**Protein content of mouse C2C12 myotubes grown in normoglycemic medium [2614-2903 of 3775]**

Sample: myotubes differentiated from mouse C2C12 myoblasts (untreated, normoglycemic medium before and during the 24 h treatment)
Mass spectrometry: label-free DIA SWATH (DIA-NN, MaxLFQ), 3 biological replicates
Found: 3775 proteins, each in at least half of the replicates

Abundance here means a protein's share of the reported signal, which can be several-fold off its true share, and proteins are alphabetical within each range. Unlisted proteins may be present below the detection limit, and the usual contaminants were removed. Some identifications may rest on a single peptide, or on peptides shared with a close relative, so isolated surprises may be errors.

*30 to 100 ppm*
gene_name	name
A4galt	Lactosylceramide 4-alpha-galactosyltransferase
Abcb6	ATP-binding cassette sub-family B member 6
Abcc1	Multidrug resistance-associated protein 1
Abcf2	ATP-binding cassette sub-family F member 2
Abhd1	Protein ABHD1
Abhd4	(Lyso)-N-acylphosphatidylethanolamine lipase
Abraxas2	BRISC complex subunit Abraxas 2
Acox1	Peroxisomal acyl-coenzyme A oxidase 1
Acsl1	Long-chain-fatty-acid--CoA ligase 1
Add1	Alpha-adducin
Adgrl2	Adhesion G protein-coupled receptor L2
Adprs	ADP-ribosylhydrolase ARH3
Afdn	Afadin
Agk	Acylglycerol kinase, mitochondrial
Ago2	Protein argonaute-2
Agrn	Agrin
Aldh7a1	Alpha-aminoadipic semialdehyde dehydrogenase
Ampd2	AMP deaminase 2
Anapc1	Anaphase-promoting complex subunit 1
Anln	Anillin
Ano6	Anoctamin-6
Aqr	RNA helicase aquarius
Arf3	ADP-ribosylation factor 3
Armcx3	Armadillo repeat-containing X-linked protein 3
Ascc3	Activating signal cointegrator 1 complex subunit 3
Bag5	BAG family molecular chaperone regulator 5
Bcl2l13	Bcl-2-like protein 13
Bid	BH3-interacting domain death agonist
Bnip1	Vesicle transport protein SEC20
Bphl	Serine hydrolase BPHL
Brd4	Bromodomain-containing protein 4
Brox	BRO1 domain-containing protein BROX
Bsdc1	BSD domain-containing protein 1
Bud31	Protein BUD31 homolog
Card19	Caspase recruitment domain-containing protein 19
Cask	Peripheral plasma membrane protein CASK
Casp8ap2	CASP8-associated protein 2
Cc2d1a	Coiled-coil and C2 domain-containing protein 1A
Ccdc43	Coiled-coil domain-containing protein 43
Ccz1	Vacuolar fusion protein CCZ1 homolog
Cd2ap	CD2-associated protein
Cd81	CD81 antigen
Cda	Cytidine deaminase
Cdc42bpb	Serine/threonine-protein kinase MRCK beta
Cdipt	CDP-diacylglycerol--inositol 3-phosphatidyltransferase
Cdk2	Cyclin-dependent kinase 2
Cdkn1b	Cyclin-dependent kinase inhibitor 1B
Clpx	ATP-dependent clpX-like chaperone, mitochondrial
Cmas	N-acylneuraminate cytidylyltransferase
Cnpy4	Protein canopy homolog 4
Coa7	Cytochrome c oxidase assembly factor 7
Cog5	Conserved oligomeric Golgi complex subunit 5
Col8a1	Collagen alpha-1(VIII) chain
Commd10	COMM domain-containing protein 10
Commd7	COMM domain-containing protein 7
Cops7b	COP9 signalosome complex subunit 7b
Cpne2	Copine-2
Creld2	Protein disulfide isomerase Creld2
Crlf3	Cytokine receptor-like factor 3
Cryzl1	Quinone oxidoreductase-like protein 1
Ctsl	Procathepsin L
Cyb5b	Cytochrome b5 type B
Dapk2	Death-associated protein kinase 2
Dctn6	Dynactin subunit 6
Ddx27	Probable ATP-dependent RNA helicase DDX27
Degs1	Sphingolipid delta(4)-desaturase DES1
Dkc1	H/ACA ribonucleoprotein complex subunit DKC1
Dnaaf10	Dynein axonemal assembly factor 10
Dnajc9	DnaJ homolog subfamily C member 9
Dnase2	Deoxyribonuclease-2-alpha
Dpp9	Dipeptidyl peptidase 9
Dst	Dystonin
Dusp3	Dual specificity protein phosphatase 3
Ece1	Endothelin-converting enzyme 1
Ehd3	EH domain-containing protein 3
Eif2b1	Translation initiation factor eIF2B subunit alpha
Elac2	Zinc phosphodiesterase ELAC protein 2
Emc10	ER membrane protein complex subunit 10
Emc6	ER membrane protein complex subunit 6
Epb41l1	Band 4.1-like protein 1
Ephb6	Ephrin type-B receptor 6
Exoc5	Exocyst complex component 5
Fam91a1	Protein FAM91A1
Fbxo4	F-box only protein 4
Fhip2a	FHF complex subunit HOOK interacting protein 2A
Fmnl3	Formin-like protein 3
Fndc3a	Fibronectin type-III domain-containing protein 3A
Fundc2	FUN14 domain-containing protein 2
Gigyf2	GRB10-interacting GYF protein 2
Glt8d1	Glycosyltransferase 8 domain-containing protein 1
Glul	Glutamine synthetase
Golga3	Golgin subfamily A member 3
Golga7	Golgin subfamily A member 7
Golph3	Golgi phosphoprotein 3
Gpaa1	GPI-anchor transamidase component GPAA1
Grn	Progranulin
Gstz1	Maleylacetoacetate isomerase
Gulp1	PTB domain-containing engulfment adapter protein 1
Hat1	Histone acetyltransferase type B catalytic subunit
Hck	Tyrosine-protein kinase HCK
Hdac2	Histone deacetylase 2
Hectd1	E3 ubiquitin-protein ligase HECTD1
Hecw1	E3 ubiquitin-protein ligase HECW1
Hip1	Huntingtin-interacting protein 1
Hip1r	Huntingtin-interacting protein 1-related protein
Hmg20a	High mobility group protein 20A
Hmga1	High mobility group protein HMG-I/HMG-Y
Hsd17b11	Estradiol 17-beta-dehydrogenase 11
Hspa13	Heat shock 70 kDa protein 13
Hspb2	Heat shock protein beta-2
Hspbp1	Hsp70-binding protein 1
Hypk	Huntingtin-interacting protein K
Ifi44	Interferon-induced protein 44
Ifit2	Interferon-induced protein with tetratricopeptide repeats 2
Igbp1	Immunoglobulin-binding protein 1
Isyna1	Inositol-3-phosphate synthase 1
Itga3	Integrin alpha-3
Jagn1	Protein jagunal homolog 1
Jak1	Tyrosine-protein kinase JAK1
Junb	Transcription factor JunB
Kcnq2	Potassium voltage-gated channel subfamily KQT member 2
Kpna6	Importin subunit alpha-7
Lamtor1	Ragulator complex protein LAMTOR1
Lman2l	VIP36-like protein
Lpgat1	Acyl-CoA:lysophosphatidylglycerol acyltransferase 1
Lsm14a	Protein LSM14 homolog A
Lss	Lanosterol synthase
Mad2l1	Mitotic spindle assembly checkpoint protein MAD2A
Mak16	Protein MAK16 homolog
Man2c1	Alpha-mannosidase 2C1
Mfsd5	Molybdate-anion transporter
Mical2	[F-actin]-monooxygenase MICAL2
Micu2	Calcium uptake protein 2, mitochondrial
Mmachc	Cyanocobalamin reductase / alkylcobalamin dealkylase
Mms19	MMS19 nucleotide excision repair protein homolog
Mon2	Protein MON2 homolog
Mpc1	Mitochondrial pyruvate carrier 1
Mpi	Mannose-6-phosphate isomerase
Mri1	Methylthioribose-1-phosphate isomerase
Mrpl1	Large ribosomal subunit protein uL1m
Mrpl13	Large ribosomal subunit protein uL13m
Mrpl21	Large ribosomal subunit protein bL21m
Mrpl38	Large ribosomal subunit protein mL38
Mrpl40	Large ribosomal subunit protein mL40
Mrpl46	Large ribosomal subunit protein mL46
Mrps26	Small ribosomal subunit protein mS26
Mrps9	Small ribosomal subunit protein uS9m
Mrto4	mRNA turnover protein 4 homolog
Msh2	DNA mismatch repair protein Msh2
Myo3b	Myosin-IIIb
Ncbp2	Nuclear cap-binding protein subunit 2
Ncdn	Neurochondrin
Nceh1	Neutral cholesterol ester hydrolase 1
Nck2	Cytoplasmic protein NCK2
Ncs1	Neuronal calcium sensor 1
Ncstn	Nicastrin
Nfyc	Nuclear transcription factor Y subunit gamma
Nipsnap3b	Protein NipSnap homolog 3B
Nol8	Nucleolar protein 8
Npc1	NPC intracellular cholesterol transporter 1
Nt5c2	Cytosolic purine 5'-nucleotidase
Nt5c3a	Cytosolic 5'-nucleotidase 3A
Ntmt1	N-terminal Xaa-Pro-Lys N-methyltransferase 1
Nudt4	Diphosphoinositol polyphosphate phosphohydrolase 2
Nup35	Nucleoporin NUP35
Nup54	Nuclear pore complex protein Nup54
Oas2	2'-5'-oligoadenylate synthase 2
Ogn	Mimecan
Oxa1l	Mitochondrial inner membrane protein OXA1L
Pacs2	Phosphofurin acidic cluster sorting protein 2
Pak1ip1	p21-activated protein kinase-interacting protein 1
Parp12	Protein mono-ADP-ribosyltransferase PARP12
Pde4d	3',5'-cyclic-AMP phosphodiesterase 4D
Pdpr	Pyruvate dehydrogenase phosphatase regulatory subunit, mitochondrial
Pds5b	Sister chromatid cohesion protein PDS5 homolog B
Pdxp	Chronophin
Pes1	Pescadillo homolog
Pex14	Peroxisomal membrane protein PEX14
Phf5a	PHD finger-like domain-containing protein 5A
Phpt1	14 kDa phosphohistidine phosphatase
Pigu	GPI-anchor transamidase component PIGU
Pkia	cAMP-dependent protein kinase inhibitor alpha
Pmepa1	Protein TMEPAI
Poglut2	Protein O-glucosyltransferase 2
Ppa2	Inorganic pyrophosphatase 2, mitochondrial
Ppie	Peptidyl-prolyl cis-trans isomerase E
Ppil1	Peptidyl-prolyl cis-trans isomerase-like 1
Ppox	Protoporphyrinogen oxidase
Ppp1r8	Nuclear inhibitor of protein phosphatase 1
Ppp6r3	Serine/threonine-protein phosphatase 6 regulatory subunit 3
Prkca	Protein kinase C alpha type
Prpf38a	Pre-mRNA-splicing factor 38A
Prpf38b	Pre-mRNA-splicing factor 38B
Prpf4b	
Prpsap2	Phosphoribosyl pyrophosphate synthase-associated protein 2
Psmf1	Proteasome inhibitor PI31 subunit
Psmg1	Proteasome assembly chaperone 1
Ptp4a1	Protein tyrosine phosphatase type IVA 1
Ptpn12	Tyrosine-protein phosphatase non-receptor type 12
Pus7	Pseudouridylate synthase 7 homolog
Rab12	Ras-related protein Rab-12
Rab5a	Ras-related protein Rab-5A
Rab8b	Ras-related protein Rab-8B
Rad21	Double-strand-break repair protein rad21 homolog
Ralb	Ras-related protein Ral-B
Ramac	RNA guanine-N7 methyltransferase activating subunit
Rbfox2	RNA binding protein fox-1 homolog 2
Rbm10	
Rbm22	Pre-mRNA-splicing factor RBM22
Rbms1	RNA-binding motif, single-stranded-interacting protein 1
Rbpj	Recombining binding protein suppressor of hairless
Rdh5	Retinol dehydrogenase 5
Rfk	Riboflavin kinase
Rhot2	Mitochondrial Rho GTPase 2
Rida	2-iminobutanoate/2-iminopropanoate deaminase
Rilpl1	RILP-like protein 1
Rin1	Ras and Rab interactor 1
Rnf2	E3 ubiquitin-protein ligase RING2
Rpa2	Replication protein A 32 kDa subunit
Rrm2	Ribonucleoside-diphosphate reductase subunit M2
Runx1	Runt-related transcription factor 1
Sart1	U4/U6.U5 tri-snRNP-associated protein 1
Sbf1	Myotubularin-related protein 5
Scoc	Short coiled-coil protein
Scrn2	Secernin-2
Scyl2	SCY1-like protein 2
Sdf2	Stromal cell-derived factor 2
Sec14l2	SEC14-like protein 2
Seh1l	Nucleoporin SEH1
Sel1l	Protein sel-1 homolog 1
Sf3b5	Splicing factor 3B subunit 5
Shc1	SHC-transforming protein 1
Shoc2	Leucine-rich repeat protein SHOC-2
Sidt2	SID1 transmembrane family member 2
Sik3	Serine/threonine-protein kinase SIK3
Slc27a4	Long-chain fatty acid transport protein 4
Smpx	Small muscular protein
Snf8	Vacuolar-sorting protein SNF8
Snx7	Sorting nexin-7
Sptlc2	Serine palmitoyltransferase 2
Srp14	Signal recognition particle 14 kDa protein
Stam2	Signal transducing adapter molecule 2
Stard13	StAR-related lipid transfer protein 13
Stbd1	Starch-binding domain-containing protein 1
Stn1	CST complex subunit STN1
Ston1	Stonin-1
Supt5h	Transcription elongation factor SPT5
Tab1	TGF-beta-activated kinase 1 and MAP3K7-binding protein 1
Tacc1	Transforming acidic coiled-coil-containing protein 1
Tcof1	Treacle protein
Tfam	Transcription factor A, mitochondrial
Thoc1	THO complex subunit 1
Thoc6	THO complex subunit 6 homolog
Tmed1	Transmembrane emp24 domain-containing protein 1
Tmem19	Transmembrane protein 19
Tmem205	Transmembrane protein 205
Tmem63a	Mechanosensitive cation channel TMEM63A
Tnpo3	Transportin-3
Tomm20	Mitochondrial import receptor subunit TOM20 homolog
Trabd	TraB domain-containing protein
Trappc6b	Trafficking protein particle complex subunit 6B
Trim33	E3 ubiquitin-protein ligase TRIM33
Trim47	E3 ubiquitin-protein ligase TRIM47
Trim56	E3 ubiquitin-protein ligase TRIM56
Trir	Telomerase RNA component interacting RNase
Tsen34	tRNA-splicing endonuclease subunit Sen34
Tsfm	Elongation factor Ts, mitochondrial
Ttc33	Tetratricopeptide repeat protein 33
Txnip	Thioredoxin-interacting protein
Ube2v1	Ubiquitin-conjugating enzyme E2 variant 1
Ube3c	Ubiquitin-protein ligase E3C
Ufsp2	Ufm1-specific protease 2
Ugcg	Ceramide glucosyltransferase
Uqcc1	Ubiquinol-cytochrome c reductase complex assembly factor 1
Usp24	Ubiquitin carboxyl-terminal hydrolase 24
Usp39	Ubiquitin carboxyl-terminal hydrolase 39
Vps13c	Intermembrane lipid transfer protein VPS13C
Washc1	WASH complex subunit 1
Washc5	WASH complex subunit 5
Wasl	Actin nucleation-promoting factor WASL
Wdr43	WD repeat-containing protein 43
Xaf1	XIAP-associated factor 1
Xpnpep3	Xaa-Pro aminopeptidase 3
Xpo7	Exportin-7
Yap1	Transcriptional coactivator YAP1
Yif1a	Protein YIF1A
Yif1b	Protein YIF1B
Yme1l1	ATP-dependent zinc metalloprotease YME1L1
Zbtb7a	Zinc finger and BTB domain-containing protein 7A
Zc3h18	Zinc finger CCCH domain-containing protein 18